# DAPF – Diaminopimelate epimerase, chloroplastic, Arabidopsis thaliana

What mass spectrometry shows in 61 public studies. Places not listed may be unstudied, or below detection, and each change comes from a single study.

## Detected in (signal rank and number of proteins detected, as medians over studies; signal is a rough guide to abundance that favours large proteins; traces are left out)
cell suspension culture | rank 480 of 4800 (1 study)
cultured cells | rank 420 of 3500 (3 studies, 330 to 760)
mature pollen | rank 740 of 3700 (1 study)
rosette | rank 730 of 3100 (4 studies, 580 to 970)
shoot | rank 850 of 4100 (6 studies, 380 to 1200)
seedling | rank 850 of 3900 (20 studies, middle half 750 to 1000)
leaf | rank 790 of 2600 (13 studies, middle half 640 to 970)
whole plant | rank 1100 of 4600 (5 studies, 650 to 2000)
root | rank 1400 of 6600 (5 studies, 880 to 1900)
leaf epidermis | rank 1300 of 3700 (1 study)
seedling (Arabidopsis thaliana with Actinacidiphila bryophytorum) | rank 1000 of 2400 (1 study)
seedling (Arabidopsis thaliana with Actinacidiphila cocklensis) | rank 1100 of 2400 (1 study)
leaf epidermis (Arabidopsis thaliana with Fusarium graminearum) | rank 1400 of 3600 (1 study)
dry seed | rank 1400 of 2800 (1 study)
seed | rank 2700 of 7800 (1 study)

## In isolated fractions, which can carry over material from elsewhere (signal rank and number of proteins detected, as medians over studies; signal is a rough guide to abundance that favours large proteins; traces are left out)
cell suspension culture, soluble fraction | rank 570 of 6000 (1 study)
leaf, soluble fraction | rank 370 of 2000 (2 studies, 45 to 700)
hypocotyl, cytosol | rank 540 of 2900 (1 study)
seed, monosomes | rank 1900 of 6300 (1 study)

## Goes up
48 h vs 26 h after imbibition [seeds of Arabidopsis thaliana Col-0]: 5.5x (n=3)
24 h white light vs 0 h (etiolated) [whole seedlings of Arabidopsis thaliana Col-0 grown 3 days in the dark]: 1.7x (n=3)
48 h white light vs 0 h (etiolated) [whole seedlings of Arabidopsis thaliana Col-0 grown 3 days in the dark]: 2.4x (n=3)
72 h white light vs 0 h (etiolated) [whole seedlings of Arabidopsis thaliana Col-0 grown 3 days in the dark]: 2x (n=3)
96 h white light vs 0 h (etiolated) [whole seedlings of Arabidopsis thaliana Col-0 grown 3 days in the dark]: 2.1x (n=3)

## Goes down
150 mM NaCl for 2 days vs untreated, in Col-0 [seedlings of Arabidopsis thaliana Col-0]: 1.7x (n=3)
var1-1 mutant vs wild type, under cold stress at 12 °C [whole Arabidopsis thaliana plants]: 1.6x (n=3)

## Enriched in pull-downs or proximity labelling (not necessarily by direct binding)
K48-linked tetraubiquitin pull-down vs monoubiquitin [pull-downs from leaves of four-week-old Arabidopsis thaliana plants 24 h after spraying with 0.5 mM salicylic acid]: quantified only in K48 chains (n=3)
M1-linked tetraubiquitin pull-down vs monoubiquitin [pull-downs from leaves of four-week-old Arabidopsis thaliana plants 24 h after spraying with 0.5 mM salicylic acid]: quantified only in M1 chains (n=3)